Title: Proteome of untreated human HaCaT keratinocytes (1 to 502 of 1005)

HaCaT is a spontaneously immortalised human skin keratinocyte line that is widely used as a model of the epidermis. These cells were grown in DMEM without stimulation and served as the unstimulated reference for a TNF-α experiment. Whole-cell lysates were digested and measured by label-free mass spectrometry.

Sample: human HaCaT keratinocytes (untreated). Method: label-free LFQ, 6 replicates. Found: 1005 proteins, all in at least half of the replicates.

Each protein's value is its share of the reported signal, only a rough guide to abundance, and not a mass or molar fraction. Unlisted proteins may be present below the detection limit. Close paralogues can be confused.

  KRT5 [35000 ppm]
  KRT14 [32000 ppm]
  H2BC14 [32000 ppm]
  PKM [29000 ppm]
  H4C1 [29000 ppm]
  ACTG1 [27000 ppm]
  ANXA2/ANXA2P2 [21000 ppm]
  GAPDH [21000 ppm]
  KRT8 [20000 ppm]
  H2AC20/H2AC18 [20000 ppm]
  EEF1A1/EEF1A1P5 [16000 ppm]
  H3C1/H3-4 [16000 ppm]
  PPIA [15000 ppm]
  AHNAK [15000 ppm]
  ENO1 [13000 ppm]
  LMNA [13000 ppm]
  ANXA1 [13000 ppm]
  TUBB4B [12000 ppm]
  S100A11 [12000 ppm]
  SFN [12000 ppm]
  KRT7 [11000 ppm]
  KRT19 [11000 ppm]
  HSPA8 [9400 ppm]
  TUBA1B [9000 ppm]
  ALDOA [8900 ppm]
  KRT6A [8700 ppm]
  MYH9 [8000 ppm]
  HSPA1B/HSPA1A [7800 ppm]
  PRDX1 [7600 ppm]
  HNRNPA2B1 [7000 ppm]
  HSPD1 [7000 ppm]
  TPI1 [7000 ppm]
  H1-4 [6900 ppm]
  KRT17 [6200 ppm]
  HSPA5 [6100 ppm]
  EEF2 [6000 ppm]
  KRT13 [5900 ppm]
  KRT18 [5900 ppm]
  HSP90AB1 [5900 ppm]
  LDHA [5300 ppm]
  PFN1 [5200 ppm]
  PGK1 [5200 ppm]
  CFL1 [5000 ppm]
  TXN [4900 ppm]
  H3C15 [4600 ppm]
  NPM1 [4500 ppm]
  HNRNPK [4500 ppm]
  SERPINB5 [4400 ppm]
  HSPB1 [4300 ppm]
  CSE1L [4300 ppm]
  HNRNPA1/HNRNPA1L2/HNRNPA1L3 [4200 ppm]
  PDIA3 [4100 ppm]
  TKT [4000 ppm]
  TAGLN2 [3800 ppm]
  NCL [3800 ppm]
  TPM3 [3800 ppm]
  ATP5F1B [3700 ppm]
  PLEC [3500 ppm]
  HSP90AA1 [3500 ppm]
  FLNA [3300 ppm]
  HNRNPC [3300 ppm]
  NME2 [3200 ppm]
  CALM3/CALM2/CALM1 [3100 ppm]
  KRT15 [3100 ppm]
  ACTN4 [3100 ppm]
  PDLIM1 [3100 ppm]
  GSTP1 [3100 ppm]
  H2AC6/H2AC25/H2AC4 [2800 ppm]
  FLNB [2800 ppm]
  SET [2800 ppm]
  DSP [2700 ppm]
  HNRNPU [2700 ppm]
  H1-5 [2700 ppm]
  HMGB1/HMGB1P1 [2600 ppm]
  ATP5F1A [2600 ppm]
  EIF5A/EIF5AL1 [2600 ppm]
  HNRNPM [2500 ppm]
  RPS3A [2500 ppm]
  H3-3A [2300 ppm]
  FASN [2300 ppm]
  MSN [2300 ppm]
  ACTC1/ACTA1/ACTG2/… [2200 ppm]
  FSCN1 [2200 ppm]
  YWHAZ [2200 ppm]
  PPIB [2200 ppm]
  TUBB [2100 ppm]
  PGAM1 [2000 ppm]
  IQGAP1 [2000 ppm]
  PRDX5 [2000 ppm]
  PCBP1 [2000 ppm]
  JUP [1900 ppm]
  RPS4X/RPS4Y1 [1900 ppm]
  MYL6 [1900 ppm]
  P4HB [1800 ppm]
  RPL4 [1800 ppm]
  MDH2 [1800 ppm]
  HSP90B1 [1800 ppm]
  SLC25A5 [1700 ppm]
  EEF1D [1700 ppm]
  HNRNPA3 [1700 ppm]
  SERPINH1 [1700 ppm]
  EZR [1700 ppm]
  RPL6 [1600 ppm]
  HSPE1 [1600 ppm]
  ADIRF [1600 ppm]
  RPS8 [1600 ppm]
  EIF4A1 [1600 ppm]
  LASP1 [1600 ppm]
  SYNCRIP [1600 ppm]
  TMSB4X [1500 ppm]
  GPI [1500 ppm]
  HNRNPD [1500 ppm]
  CTNNA1 [1500 ppm]
  RPS7 [1500 ppm]
  RPL22 [1400 ppm]
  CAVIN1 [1400 ppm]
  HSPA9 [1400 ppm]
  PLS3 [1400 ppm]
  XRCC6 [1400 ppm]
  TRIM29 [1400 ppm]
  VCP [1300 ppm]
  PHGDH [1300 ppm]
  RPL27A [1300 ppm]
  RPL7A [1300 ppm]
  TUFM [1300 ppm]
  S100A10 [1300 ppm]
  S100A6 [1300 ppm]
  EEF1G [1300 ppm]
  RPL7 [1200 ppm]
  NONO [1200 ppm]
  SFPQ [1200 ppm]
  VCL [1200 ppm]
  RPS17 [1200 ppm]
  RPS18 [1200 ppm]
  YWHAE [1200 ppm]
  PRDX6 [1200 ppm]
  STIP1 [1200 ppm]
  RPS12 [1200 ppm]
  RPL12 [1200 ppm]
  RPS5 [1200 ppm]
  RPL5 [1200 ppm]
  RPSA [1100 ppm]
  PTBP1 [1100 ppm]
  GLUD1/GLUD2 [1100 ppm]
  LMNB1 [1100 ppm]
  RPL10 [1100 ppm]
  UBA1 [1100 ppm]
  MIF [1100 ppm]
  ACTN1 [1100 ppm]
  RPS3 [1000 ppm]
  RPL13 [1000 ppm]
  RPL14 [1000 ppm]
  AHCY [1000 ppm]
  RPS19 [1000 ppm]
  VDAC2 [1000 ppm]
  RPL8 [1000 ppm]
  PRDX2 [990 ppm]
  RPL17 [990 ppm]
  H2AX [980 ppm]
  RPLP2 [970 ppm]
  RPS2 [970 ppm]
  RPL23 [960 ppm]
  RPS20 [950 ppm]
  PA2G4 [950 ppm]
  PARK7 [940 ppm]
  HINT1 [930 ppm]
  CCT2 [920 ppm]
  PABPC1 [920 ppm]
  RPL10A [920 ppm]
  LDHB [900 ppm]
  RPL24 [900 ppm]
  GOT2 [900 ppm]
  RPS6 [890 ppm]
  H1-0 [880 ppm]
  MATR3 [880 ppm]
  TUBB8 [880 ppm]
  CD44 [860 ppm]
  TACSTD2 [860 ppm]
  RPS14 [850 ppm]
  GDI2 [850 ppm]
  RAN [850 ppm]
  PPA1 [850 ppm]
  S100A16 [840 ppm]
  RPL3 [830 ppm]
  CALR [820 ppm]
  HNRNPL [820 ppm]
  CCT3 [820 ppm]
  RPS27A/UBC [810 ppm]
  SLC3A2 [810 ppm]
  CKMT1A [800 ppm]
  RPS10 [790 ppm]
  RPS11 [790 ppm]
  H2BC21/H2BC3/H2BC17/… [790 ppm]
  HNRNPH1 [780 ppm]
  ANXA5 [780 ppm]
  PHB1 [770 ppm]
  RPL30 [770 ppm]
  HNRNPF [770 ppm]
  CAP1 [770 ppm]
  MYOF [760 ppm]
  RPS16 [760 ppm]
  EEF1B2 [750 ppm]
  CCT6A [740 ppm]
  H3-7 [740 ppm, seen in 5 of 6]
  RPS13 [740 ppm]
  SRSF3 [730 ppm]
  TPT1 [730 ppm]
  CCT7 [730 ppm]
  ATP1A1 [730 ppm]
  ETFA [720 ppm]
  RPL26/RPL26L1 [720 ppm]
  RPL27 [720 ppm]
  RANBP1 [710 ppm]
  RPS15A [700 ppm]
  RPL9 [700 ppm]
  RPL18 [700 ppm]
  CTSD [690 ppm]
  CCT8 [690 ppm]
  ILF3 [690 ppm]
  ERH [690 ppm]
  MDH1 [690 ppm]
  TMSB10 [680 ppm]
  PARP1 [680 ppm]
  LGALS3 [670 ppm]
  ANXA8 [670 ppm]
  DDX39B [660 ppm]
  IDH1 [660 ppm]
  SOD1 [660 ppm]
  CLIC1 [660 ppm]
  RPL11 [650 ppm]
  RPL32 [650 ppm]
  SERBP1 [650 ppm]
  XRCC5 [650 ppm]
  CLTC [640 ppm]
  SNRPN/SNRPB [630 ppm]
  RPL21 [630 ppm]
  MACROH2A1 [630 ppm]
  MTHFD1 [630 ppm]
  YWHAB [630 ppm]
  H2AZ2/H2AZ1 [620 ppm]
  HDGF [620 ppm]
  TALDO1 [620 ppm]
  SNU13 [620 ppm]
  KHSRP [620 ppm]
  PCBP2 [610 ppm]
  PGD [610 ppm]
  GANAB [610 ppm]
  RPL23A [610 ppm]
  CKAP4 [600 ppm]
  CA2 [600 ppm]
  RPS25 [600 ppm]
  ANP32A [600 ppm]
  PSMA7 [590 ppm]
  RBMX/RBMXL1 [590 ppm]
  ANP32B [590 ppm]
  VDAC1 [590 ppm]
  PEBP1 [590 ppm]
  CTNND1 [580 ppm]
  RPN1 [580 ppm]
  RPL15 [570 ppm]
  CANX [570 ppm]
  RNH1 [570 ppm]
  CCT5 [550 ppm]
  NAP1L1 [550 ppm]
  ANXA11 [550 ppm]
  DDX17 [550 ppm]
  LMNB2 [540 ppm]
  KRT4 [540 ppm]
  SNRPD3 [540 ppm]
  RPS28 [540 ppm]
  PSME1 [530 ppm]
  SPTAN1 [520 ppm]
  ATP5PO [520 ppm]
  KHDRBS1 [520 ppm]
  DSTN [520 ppm]
  LGALS1 [520 ppm]
  CCT4 [520 ppm]
  RPS21 [510 ppm]
  RPLP1 [510 ppm]
  PDIA4 [510 ppm]
  FH [510 ppm]
  PCNA [500 ppm]
  PPL [500 ppm]
  CACYBP [500 ppm]
  TPM4 [500 ppm]
  COTL1 [500 ppm]
  ACLY [490 ppm]
  HSPH1 [490 ppm]
  TXNDC17 [490 ppm]
  ITGB4 [490 ppm]
  CD9 [490 ppm]
  CRIP1 [480 ppm]
  BANF1 [480 ppm]
  DHX9 [480 ppm]
  AKR1C1 [470 ppm]
  ALDH1A3 [470 ppm]
  PTMA [470 ppm]
  LRRC59 [470 ppm]
  PRKCSH [470 ppm]
  TPD52L2 [470 ppm]
  FKBP1A/FKBP1C [470 ppm]
  SRSF1 [470 ppm]
  RPL28 [470 ppm]
  TCP1 [460 ppm]
  MYL12A/MYL12B [460 ppm]
  S100A14 [460 ppm]
  PSMA5 [460 ppm]
  HNRNPDL [450 ppm]
  RPL35 [440 ppm]
  RPS24 [440 ppm]
  PYGB [440 ppm]
  RPL19 [440 ppm]
  KPNB1 [440 ppm]
  RPL36 [440 ppm]
  S100A2 [430 ppm]
  HNRNPAB [430 ppm]
  NUMA1 [430 ppm]
  PTGES3 [420 ppm]
  HSPA4 [420 ppm]
  RPLP0/RPLP0P6 [420 ppm]
  RPS15 [420 ppm]
  PDIA6 [410 ppm]
  RALY [410 ppm]
  NASP [400 ppm]
  PKP3 [400 ppm]
  ALYREF [400 ppm]
  RPS23 [400 ppm]
  UBE2L3 [400 ppm]
  SERPINB2 [400 ppm]
  CAV1 [400 ppm]
  ASS1 [400 ppm]
  HADHA [400 ppm]
  CBX3 [400 ppm]
  SNRPD2 [390 ppm]
  SRP14 [390 ppm]
  PLIN3 [390 ppm]
  AK1 [390 ppm]
  ARHGDIA [390 ppm]
  RPS26/RPS26P11 [390 ppm]
  TRIM28 [380 ppm]
  H1-2 [380 ppm]
  ECHS1 [380 ppm]
  CAVIN3 [380 ppm]
  RPL34 [380 ppm]
  HADHB [380 ppm]
  G6PD [380 ppm]
  HSPA6 [380 ppm, seen in 3 of 6]
  RPL38 [370 ppm]
  ATIC [370 ppm]
  HNRNPR [370 ppm]
  BTF3 [360 ppm]
  PSMA6 [360 ppm]
  PSMA1 [360 ppm]
  RPL13A [360 ppm]
  SHMT2 [360 ppm]
  C1QBP [350 ppm]
  PSAT1 [350 ppm]
  PHB2 [350 ppm]
  HNRNPA0 [350 ppm]
  PKP1 [340 ppm]
  HNRNPUL2 [340 ppm]
  G3BP1 [340 ppm]
  LGALS7 [330 ppm]
  FUBP1 [330 ppm]
  RPS27/RPS27L [330 ppm]
  RAD23B [330 ppm]
  U2AF1 [330 ppm]
  PSAP [330 ppm]
  AK2 [330 ppm]
  GOT1 [330 ppm]
  APEX1 [320 ppm]
  DLD [320 ppm]
  PSME2 [320 ppm]
  RHOA [320 ppm]
  SH3BGRL3 [320 ppm]
  OLA1 [310 ppm]
  CAPZB [310 ppm]
  SRSF2 [310 ppm]
  ANXA4 [310 ppm]
  RTCB [310 ppm]
  ITPA [300 ppm]
  RPL35A [300 ppm]
  NARS1 [300 ppm]
  TUBA4A [300 ppm]
  PSMB7 [300 ppm]
  FKBP4 [300 ppm]
  PSMA2 [300 ppm]
  FGFBP1 [290 ppm]
  CAPZA1 [290 ppm]
  ST13/ST13P5/ST13P4 [290 ppm]
  SSB [290 ppm]
  HLA-A [290 ppm]
  PSMC3 [290 ppm]
  EIF4H [290 ppm]
  LIMA1 [290 ppm]
  PAFAH1B2 [290 ppm]
  FAU [280 ppm]
  COMT [280 ppm]
  YWHAQ [280 ppm]
  RPS29 [280 ppm]
  DDT/DDTL [280 ppm]
  HYOU1 [280 ppm]
  RUVBL1 [280 ppm]
  ETFB [280 ppm]
  NAP1L4 [270 ppm]
  RPL31 [270 ppm]
  NACA [270 ppm]
  SND1 [260 ppm]
  UBQLN1 [260 ppm]
  DYNC1H1 [260 ppm]
  EPB41L1 [260 ppm]
  ITGA6 [260 ppm]
  EIF3A [260 ppm]
  DEK [260 ppm]
  NAMPT [260 ppm]
  FBL [260 ppm]
  FKBP3 [260 ppm]
  CBR1 [250 ppm]
  CTTN [250 ppm]
  TBCA [250 ppm]
  SRSF6 [250 ppm]
  SUMO2 [250 ppm]
  PAICS [250 ppm]
  YBX1/YBX3/YBX2 [250 ppm]
  UBE2N [250 ppm]
  SNRPE [250 ppm]
  NEDD8 [250 ppm]
  IL18 [240 ppm]
  EPRS1 [240 ppm]
  CAPNS1 [240 ppm]
  HMGA1 [240 ppm]
  COX5A [240 ppm]
  GLRX3 [240 ppm]
  SRP9 [240 ppm]
  TES [230 ppm]
  COX4I1 [230 ppm]
  EIF2S2 [230 ppm]
  ARHGDIB [230 ppm]
  EIF4B [230 ppm]
  EHD2 [230 ppm]
  STMN1 [230 ppm]
  GLO1 [230 ppm]
  CDC42 [230 ppm]
  WARS1 [230 ppm]
  RPL18A [220 ppm]
  SRI [220 ppm]
  PCMT1 [220 ppm]
  CSRP1 [220 ppm]
  SPTBN1 [220 ppm]
  H1-10 [220 ppm]
  ACAT2 [220 ppm]
  EEF1A2 [220 ppm]
  RAB1B/RAB1C [220 ppm]
  RPL37A [220 ppm, seen in 5 of 6]
  ERP44 [220 ppm]
  HSD17B10 [210 ppm]
  AARS1 [210 ppm]
  PSMC6 [210 ppm]
  PFKP [210 ppm]
  TXNL1 [210 ppm]
  KRT1 [210 ppm]
  MAPRE1 [210 ppm]
  GARS1 [210 ppm]
  DDX1 [210 ppm]
  PSMA4 [210 ppm]
  RACK1 [210 ppm]
  AKR1C2 [210 ppm]
  CDC37 [210 ppm]
  ACTR2 [200 ppm]
  NANS [200 ppm]
  PSMB1 [200 ppm]
  TUBA1C [200 ppm]
  IFI16 [200 ppm]
  RTRAF [200 ppm]
  CAPG [200 ppm]
  DBI [200 ppm]
  UQCRC1 [200 ppm]
  DSG3 [200 ppm]
  EPPK1 [200 ppm]
  YWHAG [200 ppm]
  SRSF7 [200 ppm]
  SNRPD1 [200 ppm]
  RPS9 [190 ppm]
  CTSB [190 ppm]
  LAMB3 [190 ppm]
  SERPINB13 [190 ppm]
  EIF5 [190 ppm]
  RAB7A [190 ppm]
  NHERF1 [190 ppm]
  YWHAH [190 ppm]
  DPYSL2 [190 ppm]
  DUT [190 ppm]
  SNRPF [190 ppm]
  PPP2R1A [190 ppm]
  VASP [190 ppm]
  TLN1 [180 ppm]
  DDX3X [180 ppm]
  CNN2 [180 ppm]
  FUS [180 ppm]
  NUDC [180 ppm]
  GSTK1 [180 ppm]
  ITGB1 [180 ppm]

The basal-layer keratins KRT5 and KRT14 rank highest, alongside histones, actin and glycolytic enzymes such as pyruvate kinase, GAPDH and enolase. Simple-epithelium keratins KRT8, KRT18, KRT7 and KRT19 are also prominent, which fits this immortalised line in submerged culture.